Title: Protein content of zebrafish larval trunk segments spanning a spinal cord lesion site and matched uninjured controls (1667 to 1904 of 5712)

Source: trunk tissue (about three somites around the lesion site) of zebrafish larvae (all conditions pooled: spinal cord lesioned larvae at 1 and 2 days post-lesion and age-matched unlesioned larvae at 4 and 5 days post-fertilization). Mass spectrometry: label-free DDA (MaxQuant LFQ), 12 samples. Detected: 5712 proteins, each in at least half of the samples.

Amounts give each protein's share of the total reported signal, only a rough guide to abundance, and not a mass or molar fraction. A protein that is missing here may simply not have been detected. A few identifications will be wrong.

Gene name,Protein id,Protein name,Share (ppm),Detected in
cactin,F1Q8W0,Splicing factor Cactin,85,10/12
grpel1,Q32PS5,GrpE protein homolog,85,12/12
map2k2a,Q1LY62,Mitogen-activated protein kinase kinase 2,85,12/12
supt16h,A5A4L9,FACT complex large subunit,85,12/12
erbb3a,F1QSK6,Erb-b2 receptor tyrosine kinase 3a,85,12/12
fnta,A1L1V1,"Farnesyltransferase, CAAX box, alpha",85,12/12
pkp3a,F1Q8J9,Plakophilin 3a,84,12/12
tecrb,Q7T390,"Glycoprotein, synaptic 2",84,12/12
acp1,F1QH99,Acid phosphatase 1,84,12/12
clic4,Q7ZTT4,Chloride intracellular channel 4,84,12/12
mcm6,F1R5P3,DNA helicase,84,12/12
cnpy2,Q2L6L0,Canopy FGF-signaling regulator 2,84,12/12
hmgn1a,A0A0R4IWN8,Non-histone chromosomal protein HMG-14A-like,84,12/12
ndufaf4,E7FDX3,NADH:ubiquinone oxidoreductase complex assembly factor 4,84,12/12
myg1,A0A140LG01,Melanocyte proliferating gene 1,84,12/12
eif3ja,Q7SXU0,Eukaryotic translation initiation factor 3 subunit J-A,84,12/12
atad3b,F1QRF8,ATPase family AAA domain-containing 3,84,12/12
clptm1,Q6DEL2,Putative lipid scramblase CLPTM1,84,12/12
spag7,Q7SYJ9,Sperm-associated antigen 7 homolog,84,12/12
exoc1,A0A2R8PY61,Exocyst complex component 1,84,12/12
acin1a,F1R6R1,Apoptotic chromatin condensation inducer 1a,84,12/12
wu:fb95e10,A0A2R8Q5A6,DUF4596 domain-containing protein,84,12/12
poldip2,Q6TGW1,"Polymerase (DNA-directed), delta-interacting protein 2",83,12/12
pus7,B1H1H9,Pseudouridine synthase 7,83,12/12
ddx6,E7FD91,DEAD (Asp-Glu-Ala-Asp) box helicase 6,83,12/12
vaspb,Q1LVK6,Vasodilator-stimulated phosphoprotein b,83,12/12
nt5c2b,F1QAK5,"5-nucleotidase, cytosolic IIb",83,12/12
mars,F1QFL1,Methionyl-tRNA synthetase,83,12/12
mapk3,Q7ZVK8,Mitogen-activated protein kinase,83,12/12
pdpr,E7FC79,Si:cabz01113374.3,83,12/12
rps29,Q6Q419,Ribosomal protein S29,83,12/12
ddx46,Q4TVV3,Probable ATP-dependent RNA helicase DDX46,83,12/12
shmt1,Q6NYR0,Serine hydroxymethyltransferase,83,12/12
tcaf,A4IG42,TRPM8 channel-associated factor homolog,83,12/12
srp54,Q7ZVN5,Signal recognition particle subunit SRP54,83,12/12
epb41l3b,F1Q8U6,Erythrocyte membrane protein band 4.1-like 3b,83,12/12
h1f0,Q6NYV3,"H1 histone family, member 0",83,12/12
pabpn1,A7YYD9,"Poly(A)-binding protein, nuclear 1",83,12/12
atp1b4,E7F9R1,Sodium/potassium-transporting ATPase subunit beta,83,12/12
pi4k2a,Q6PE18,Phosphatidylinositol 4-kinase type 2-alpha,83,12/12
emc1,E9QG66,ER membrane protein complex subunit 1,83,12/12
strn,A1L1U1,"Striatin, calmodulin-binding protein",82,12/12
myoc,Q5F0G5,Myocilin,82,12/12
A0A0G2L974,A0A0G2L974,Filamin B,82,12/12
ppp1cab,Q7ZVR3,Serine/threonine-protein phosphatase,82,12/12
selenbp1,Q6PHD9,Methanethiol oxidase,82,12/12
yes1,A1A5H8,Tyrosine-protein kinase yes,82,12/12
hypk,B1WB51,Huntingtin-interacting protein K,82,12/12
itgb1a,F1QG85,Integrin beta,82,12/12
si:ch211-198a12.6,B8A688,Si:ch211-198a12.6,82,12/12
mix23,Q6PBK1,Protein MIX23,82,12/12
mpc2,Q6IQT9,Mitochondrial pyruvate carrier,82,12/12
mrpl12,Q566V8,Mitochondrial ribosomal protein L12,81,12/12
atp6v0d1,Q6PGV1,V-type proton ATPase subunit d 1,81,12/12
mtx2,Q6WFZ4,Metaxin 2,81,12/12
gpd1b,F1QGK0,Glycerol-3-phosphate dehydrogenase,81,12/12
mgst1.2,B0R1E9,Microsomal glutathione S-transferase 1.2,81,12/12
cbx3a,F1QNF2,"Chromobox homolog 3a (HP1 gamma homolog, Drosophila)",81,12/12
slc1a2b,D7RVR7,Amino acid transporter,81,12/12
nudc,Q6NV13,NudC nuclear distribution protein,81,12/12
bcap31,Q8JFW7,Endoplasmic reticulum transmembrane protein,81,12/12
smdt1,F8W2Q5,Single-pass membrane protein with aspartate-rich tail 1a,81,12/12
si:ch211-11k18.4,E7F0T8,Si:ch211-11k18.4,81,12/12
fam118b,A0A2R8RIB6,Family with sequence similarity 118 member B,81,12/12
myo1c,E7F5R7,"Myosin Ic, paralog b",81,12/12
ndufv2,Q6PBX8,NADH:ubiquinone oxidoreductase core subunit V2,81,12/12
vbp1,Q503D5,Prefoldin subunit 3,81,12/12
s100u,A5WW31,S100 calcium-binding protein U,80,12/12
A0A0G2KSV9,A0A0G2KSV9,MIF4G domain-containing protein,80,12/12
eif3m,Q7T3B0,Eukaryotic translation initiation factor 3 subunit M,80,12/12
apool,F1Q7J1,MICOS complex subunit,80,12/12
camk2b1,E9QDQ2,Calcium/calmodulin-dependent protein kinase (CaM kinase) II beta 1,80,12/12
slc25a24,Q66L49,Mitochondrial adenyl nucleotide antiporter SLC25A24,80,12/12
scp2b,Q5XJS3,Sterol carrier protein 2b,80,12/12
zgc:63587,Q7SY26,Uncharacterized protein LOC393431,80,12/12
cnn1b,A0A0R4IGU0,Calponin,80,11/12
coro1a,Q7SX58,Coronin,80,11/12
gbe1b,A0A0R4IN76,"Glucan (1,4-alpha-),-branching enzyme 1b",80,12/12
rars,F1QLT9,Arginyl-tRNA synthetase,80,12/12
pdcd6,Q7T3D5,Programmed cell death 6,80,12/12
ncam1a,B3DH85,NCAM,80,12/12
lsm4,Q6P6E4,U6 snRNA-associated Sm-like protein LSm4,80,12/12
ndufb8,Q6P5L5,"NADH dehydrogenase [ubiquinone] 1 beta subcomplex subunit 8, mitochondrial",80,12/12
gsto2,F1QBZ6,Glutathione S-transferase omega 2,80,12/12
rpl22l1,Q0VFW0,Ribosomal protein L22-like 1,79,12/12
gpd2,F1Q555,Glycerol-3-phosphate dehydrogenase 2 (mitochondrial),79,12/12
cmpk,Q7ZWE9,UMP-CMP kinase,79,12/12
emc2,Q6TGY8,ER membrane protein complex subunit 2,79,12/12
si:ch211-210c8.7,E9QET5,,79,12/12
clybl,Q1JPT8,Citrate lyase beta-like,79,12/12
stac3,Q6DBR6,SH3 and cysteine-rich domain-containing protein 3,79,12/12
copg2,Q9PUE4,Coatomer subunit gamma-2,79,12/12
LOC101883373,F1QD15,Prostaglandin F2 receptor inhibitor,79,12/12
rtn2a,Q4G5K8,Reticulon,79,12/12
aifm4,E7FGD0,Apoptosis-inducing factor mitochondria-associated 4,79,12/12
srsf4,Q802Y1,Serine and arginine-rich-splicing factor 4,79,12/12
twf2,Q6GMH3,Twinfilin-2,79,12/12
A0A0R4II13,A0A0R4II13,Uncharacterized protein,79,12/12
rpa3,A5PMY4,Replication protein A3,79,12/12
zgc:158846,A8KBU6,,79,12/12
lama2,A0A0G2KI51,"Laminin, alpha 2",78,12/12
dnm1l,Q7SXN5,Dynamin-1-like protein,78,12/12
pum2,A0A0R4IY44,Pumilio RNA-binding family member 2,78,11/12
scrn3,Q803W1,Secernin-3,78,12/12
gfus.2,Q6DC41,GDP-L-fucose synthase,78,12/12
hibch,B0S642,"3-hydroxyisobutyryl-CoA hydrolase, mitochondrial",78,12/12
cd2ap,F1R1N9,CD2-associated protein,78,12/12
ank3a,A0A2R8RUP4,Uncharacterized protein,78,12/12
LOC100536173,A0A140LGD5,"Mitochondrial calcium uptake family, member 3b",78,12/12
coa3a,A8KB87,"Cytochrome c oxidase assembly factor 3 homolog, mitochondrial",78,12/12
iqgap1,E7FBD5,IQ motif-containing GTPase-activating protein 1,78,12/12
cnn3a,Q7T303,Calponin,78,12/12
g3bp2b,Q4V942,Uncharacterized protein LOC406683,78,12/12
aldh1a2,Q90Y03,"Aldehyde dehydrogenase 1 family, member A2",78,12/12
psmd14,F1QHE5,"Proteasome 26S subunit, non-ATPase 14",78,12/12
syne3,X1WGA9,"Spectrin repeat-containing, nuclear envelope family member 3",78,12/12
nolc1,B8JIY2,Nucleolar and coiled-body phosphoprotein 1,78,12/12
psmb7,Q7T002,Proteasome subunit beta,78,12/12
zgc:113232,A8DZD1,Uncharacterized protein LOC541546 isoform 2 precursor,78,12/12
plscr3b,Q6NY24,Phospholipid scramblase,77,12/12
mthfd1b,F1QXP5,Methylenetetrahydrofolate dehydrogenase (NADP+-dependent) 1b,77,12/12
pgm5,B0R0B3,Phosphoglucomutase 5,77,12/12
si:ch211-74m13.1,F6PEJ8,Intercellular adhesion molecule 1 isoform X2,77,12/12
ubqln4,F1Q8U2,Ubiquilin 4,77,12/12
gpx7,F8W4K8,Glutathione peroxidase,77,12/12
arfgef2,E7FCG1,ADP-ribosylation factor guanine nucleotide-exchange factor 2 (brefeldin A-inhibited),77,12/12
si:ch211-236l14.3,K7DY29,Carnitine palmitoyltransferase 1Ab (liver),77,12/12
papola,Q5SNY2,Poly(A) polymerase,77,12/12
A0A0G2KLM5,A0A0G2KLM5,Uncharacterized protein,77,12/12
hapln1a,Q1LXE1,Hyaluronan and proteoglycan link protein 1a,77,12/12
mpx,F1Q944,Myeloid-specific peroxidase,77,12/12
ntd5,E9QBJ5,Ntl-dependent gene 5,77,12/12
sf3b2,A7YT51,"Splicing factor 3b, subunit 2",77,12/12
psmd4b,Q561Y1,"Proteasome (Prosome, macropain) 26S subunit, non-ATPase, 4",77,12/12
col9a1b,B8A4T6,"Collagen, type IX, alpha 1b",77,12/12
si:dkey-17o15.2,A0A0R4IAX2,Si:dkey-17o15.2,77,12/12
ubxn1,Q6NXA9,UBX domain-containing protein 1,76,12/12
si:dkey-19e4.5,E7F4Q9,Si:dkey-19e4.5,76,12/12
sin3ab,E7F0R9,SIN3 transcription regulator family member Ab,76,12/12
pdlim3b,Q0PWB8,PDZ and LIM domain 3b,76,12/12
gnpda1,Q567X3,Glucosamine-6-phosphate isomerase,76,12/12
rab12,Q502Q0,"RAB12, member RAS oncogene family",76,12/12
scarb2b,A0A2R8Q7M1,Lysosome membrane protein 2 isoform X1,76,12/12
tnni2a.1,Q5U3E9,Tnni2a.1 protein,76,12/12
sdhc,B0S5Q2,"Succinate dehydrogenase complex, subunit C, integral membrane protein",76,11/12
hpcal1,Q7SXX4,Hippocalcin-like 1,76,12/12
nid1b,A0A2R8QHX0,Nidogen 1b,76,12/12
ryr1a,F1QCK4,Ryanodine receptor 1a (skeletal),76,12/12
nxn,Q503L9,Nucleoredoxin,76,12/12
acadsb,F1QFQ7,Acyl-CoA dehydrogenase short/branched chain,76,12/12
prkar2aa,A9C3T0,"Protein kinase, cAMP-dependent, regulatory, type II, alpha A",76,12/12
eif5b,F1QB47,Eukaryotic translation initiation factor 5B,76,12/12
eif3jb,F1Q774,Eukaryotic translation initiation factor 3 subunit J,76,12/12
snrpa,Q6P2T1,Small nuclear ribonucleoprotein polypeptide A,76,12/12
acad9,F1QIL6,"Acyl-CoA dehydrogenase family, member 9",76,12/12
tmed9,Q561X2,Tmed9 protein,75,12/12
minos1,Q0P405,MICOS complex subunit MIC10,75,11/12
cdh1,A0A0R4IJR6,"Cadherin 1, type 1, E-cadherin (epithelial)",75,12/12
exoc4,Q5TYY2,Exocyst complex component 4,75,12/12
sh3bgrl,Q7T2A8,SH3 domain-binding glutamic acid-rich-like protein,75,12/12
si:ch211-258f1.3,E9QHV8,,75,12/12
cacng1a,F1Q6A5,Voltage-dependent calcium channel gamma-1 subunit,75,12/12
fmodb,B0UYH4,Fibromodulin b,75,12/12
smarcd1,Q802C8,"SWI/SNF-related, matrix-associated, actin-dependent regulator of chromatin, subfamily d, member 1",75,12/12
mtap,Q7ZV22,S-methyl-5'-thioadenosine phosphorylase,75,12/12
tfr1a,Q5MPX4,Transferrin receptor 1a,75,12/12
pak4,F1QZR2,Non-specific serine/threonine protein kinase,75,12/12
sh3bgrl3,Q7ZUC9,SH3 domain binding glutamic acid-rich protein like 3,75,12/12
dnm3a,Q5RHR9,Dynamin 3a,74,12/12
paics,Q7ZUN6,"Phosphoribosylaminoimidazole carboxylase, phosphoribosylaminoimidazole succinocarboxamide synthetase",74,12/12
mphosph10,E7F5L8,U3 small nucleolar ribonucleoprotein protein MPP10,74,12/12
slc12a2,A0A0G2KTI4,Solute carrier family 12 member 2,74,12/12
hsc70,Q6PGX4,Heat shock cognate 70,74,12/12
kif13ba,X1WFZ0,Kinesin family member 13Ba,74,9/12
scinla,A0A0R4IQ11,Scinderin-like a,74,12/12
slc25a16,B8A698,Solute carrier family 25 member 16,74,11/12
cacna1sb,Q6RKB0,Voltage-dependent L-type calcium channel subunit alpha,74,12/12
plg,F1Q890,Plasminogen,74,12/12
si:dkeyp-118h9.7,A0A0G2L6F9,Uncharacterized protein,74,8/12
tmed2,E9QE12,Transmembrane p24-trafficking protein 2,74,12/12
rhoaa,Q6NUX8,Rho-related GTP-binding protein RhoA-A,74,12/12
srp68,A7YYE9,Signal recognition particle subunit SRP68,74,12/12
sqrdl,F1QYT2,Sulfide quinone oxidoreductase,74,12/12
tomm40,Q7T314,translocase of Outer mitochondrial membrane 40 homolog (Yeast),74,12/12
nipsnap3a,F1QWR0,Nipsnap homolog 3A (C. elegans),74,12/12
si:ch1073-340i21.3,E7F969,Si:ch1073-340i21.3,74,12/12
CH211-232P17.2-001,A3KPN2,Novel protein similar to vertebrate pentaxin-related,73,12/12
klhl41a,E9QIN8,Kelch-like protein 41a,73,12/12
pigo,E9QI13,"Phosphatidylinositol glycan anchor biosynthesis, class O",73,12/12
tma7,Q05AK9,Translation machinery-associated protein 7,73,12/12
glsb,F1RDU2,Glutaminase b,73,12/12
sult6b1,F1QYJ6,Sulfotransferase 6B1,73,12/12
rhebl1,Q08CD8,"Ras homolog, mTORC1-binding-like 1",73,12/12
dbnlb,F1QIB3,Drebrin-like b,73,12/12
ctr9,A3KDM3,"CTR9 homolog, Paf1/RNA polymerase II complex component",73,12/12
stxbp1a,F1QM13,Syntaxin-binding protein 1a,73,12/12
crtap,Q1L8P0,Cartilage-associated protein,73,12/12
ca6,E9QB97,Carbonic anhydrase,73,12/12
ddc,Q7SZR0,Ddc protein,73,12/12
mrpl41,Q502B0,Large ribosomal subunit protein mL41,73,12/12
tpd52l2a,E9QG97,Tpd52-like 2a,73,12/12
akap1b,F1RBY1,A kinase (PRKA) anchor protein 1b,73,12/12
spcs1,Q499B2,Signal peptidase complex subunit 1,73,12/12
akr1a1b,Q568L5,Aldo-keto reductase family 1 member A1-B,72,12/12
itgb3a,A0A2R8Q7U6,Integrin beta,72,12/12
cyb5b,Q6NY41,Cytochrome b5 type B,72,12/12
rcn1,F1R369,"Reticulocalbin 1, EF-hand calcium-binding domain",72,12/12
eif4e1c,A9JT06,Eukaryotic translation initiation factor 4E family member 1c,72,12/12
prp19,Q7ZV92,PRP19/PSO4 homolog (S. cerevisiae),72,12/12
hat1,Q66HU5,Histone acetyltransferase type B catalytic subunit,72,12/12
mrpl46,F1Q8L0,Mitochondrial ribosomal protein L46,72,12/12
c9,B8A565,Complement component 9,72,12/12
itpr3,A0A0R4IH08,"Inositol 1,4,5-trisphosphate receptor, type 3",72,10/12
sec24c,A0A0R4IMX2,"SEC24 homolog C, COPII coat complex component",72,12/12
sacm1la,A4VCH0,Phosphatidylinositol-3-phosphatase SAC1-A,72,12/12
elavl3,A0A0R4IC33,ELAV-like protein,72,12/12
ubap2a,F1QV64,Ubiquitin-associated protein 2a,72,12/12
apom,F1Q9N0,Apolipoprotein M,71,12/12
si:ch211-284b7.3,B3DJJ8,CXXC motif-containing zinc-binding protein,71,12/12
parvb,Q6PC42,"Parvin, beta",71,12/12
chchd3b,F1Q9X8,MICOS complex subunit,71,12/12
rbbp7,Q7ZTY4,Histone-binding protein RBBP7,71,12/12
ptprn2,A3KPJ4,Protein tyrosine phosphatase receptor type N2,71,10/12
pycr1b,F1RDD0,Pyrroline-5-carboxylate reductase,71,12/12
rab18b,Q6DHC1,Ras-related protein Rab-18-B,71,12/12
plrg1,Q5U3B5,Pleiotropic regulator 1,71,12/12
nras,P79737,GTPase NRas,71,12/12
samd9l,F1Q795,Sterile alpha motif domain-containing protein 9-like,71,11/12
A0A2R8QB62,A0A2R8QB62,Hook microtubule tethering protein 3,71,12/12
vars,F1Q740,Valyl-tRNA synthetase,71,12/12
gcdhb,A0A0R4ILN2,Glutaryl-CoA dehydrogenase b,71,12/12
syt2a,F1R5C0,Synaptotagmin IIa,71,12/12
metap1,Q4QRK0,Methionine aminopeptidase 1,71,12/12
tomm20b,Q6DH66,Mitochondrial import receptor subunit TOM20 homolog B,71,12/12
amt,A9C3Q7,Aminomethyltransferase,70,12/12
fxr2,F1RC77,"Fragile X mental retardation, autosomal homolog 2",70,12/12
gmds,Q1LVF8,"GDP-mannose 4,6 dehydratase",70,12/12
myef2,F1QRQ0,Myelin expression factor 2,70,12/12